Proteins co-immunoprecipitated with PLPBP from human HEK293 cells compared with control IgG

An antibody against PLPBP was used to pull the protein and anything bound to it out of HEK293 cell lysates, and the result was compared with pull-downs using non-specific IgG. PLPBP binds pyridoxal 5'-phosphate, the active form of vitamin B6, and is thought to regulate its availability in the cell. Its partners are poorly known, which makes an interaction screen informative.

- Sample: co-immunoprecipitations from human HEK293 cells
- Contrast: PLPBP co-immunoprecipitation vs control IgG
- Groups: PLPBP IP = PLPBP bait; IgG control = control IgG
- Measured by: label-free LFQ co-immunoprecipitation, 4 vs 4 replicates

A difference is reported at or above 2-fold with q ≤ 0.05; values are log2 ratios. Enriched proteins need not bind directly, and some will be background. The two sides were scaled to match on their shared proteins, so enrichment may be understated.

Of 1368 proteins tested, 61 were enriched.

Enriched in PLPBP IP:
symbol	protein name	log2 fold change	consistent replicates	q
PLPBP	Pyridoxal phosphate homeostasis protein	+10.9	4/4	0.04
CSTF1	Cleavage stimulation factor subunit 1	+5.7	4/4	0.04

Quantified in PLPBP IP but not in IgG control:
symbol	description	replicates detected
CD2AP	CD2-associated protein	4/4
CEP43	Centrosomal protein 43	4/4
EIF2AK4	eIF-2-alpha kinase GCN2	4/4
TFCP2	Alpha-globin transcription factor CP2	4/4
KIDINS220	Kinase D-interacting substrate of 220 kDa	4/4
GNL3L	Guanine nucleotide-binding protein-like 3-like protein	4/4
RFX5	DNA-binding protein RFX5	4/4
B2R8U0	cDNA, FLJ94063, highly similar to Homo sapiens activating transcription factor 7 (ATF7), mRNA	4/4
LUZP1	Leucine zipper protein 1	4/4
ATF2	Cyclic AMP-dependent transcription factor ATF-2	4/4
SCYL2	SCY1-like protein 2	4/4
TUBGCP2	Gamma-tubulin complex component 2	4/4
UNK	RING finger protein unkempt homolog	4/4
UBP1	Upstream-binding protein 1	4/4
TP53BP1	TP53-binding protein 1	4/4
CEP350	Centrosome-associated protein 350	4/4
CMTR1	Cap-specific mRNA (nucleoside-2'-O-)-methyltransferase 1	4/4
CCP110	Centriolar coiled-coil protein of 110 kDa	4/4
PON1	Serum paraoxonase/arylesterase 1	4/4
TUBGCP3	Gamma-tubulin complex component 3	4/4
MFF	Mitochondrial fission factor	4/4
CUX1	Protein CASP	4/4
MGAT4A	Alpha-1,3-mannosyl-glycoprotein 4-beta-N-acetylglucosaminyltransferase A	4/4
SUGP2	SURP and G-patch domain-containing protein 2	4/4
CEP97	Centrosomal protein of 97 kDa	4/4
SNAP23	Synaptosomal-associated protein 23	4/4
WDCP	WD repeat and coiled-coil-containing protein	4/4
DIAPH2	Protein diaphanous homolog 2	4/4
SH3KBP1	SH3 domain-containing kinase-binding protein 1	4/4
MRS2	Magnesium transporter MRS2 homolog, mitochondrial	4/4
WASHC2A/WASHC2C	WASH complex subunit 2A	4/4
YME1L1	ATP-dependent zinc metalloprotease YME1L1	4/4
BOD1L1	Biorientation of chromosomes in cell division protein 1-like 1	4/4
RFXANK	DNA-binding protein RFXANK	4/4
GALE	UDP-glucose 4-epimerase	4/4
CEP78	Centrosomal protein of 78 kDa	4/4
XPR1	Solute carrier family 53 member 1	4/4
ARHGEF2	Rho guanine nucleotide exchange factor 2	4/4
HACL1	2-hydroxyacyl-CoA lyase 1	4/4
CAMK4	Calcium/calmodulin-dependent protein kinase type IV	4/4
FERMT3	Fermitin family homolog 3	4/4
TUBGCP4	Gamma-tubulin complex component 4	4/4
ZNF330	Zinc finger protein 330	4/4
RFXAP	Regulatory factor X-associated protein	4/4
CAST	Calpastatin	4/4
SH3GLB2	Endophilin-B2	4/4
TK1	Thymidine kinase, cytosolic	4/4
DAPK3	Death-associated protein kinase 3	4/4
VPS25	Vacuolar protein-sorting-associated protein 25	4/4
MZT2B/MZT2A	Mitotic-spindle organizing protein 2B	4/4
KDM1A	Lysine-specific histone demethylase 1A	4/4
MRPL45	Large ribosomal subunit protein mL45	4/4
FIGNL1	Fidgetin-like protein 1	4/4
SETD1A	Histone-lysine N-methyltransferase SETD1A	4/4
ZNF318	Zinc finger protein 318	4/4
PPFIA1	Liprin-alpha-1	4/4
BAIAP2	BAR/IMD domain-containing adapter protein 2	4/4
USP28	Ubiquitin carboxyl-terminal hydrolase 28	4/4
NEK7/NEK6	Serine/threonine-protein kinase Nek7	4/4

PLPBP is by far the most enriched protein, which shows that the bait was captured efficiently. CSTF1 is the most strongly enriched other protein that was measured in both kinds of pull-down.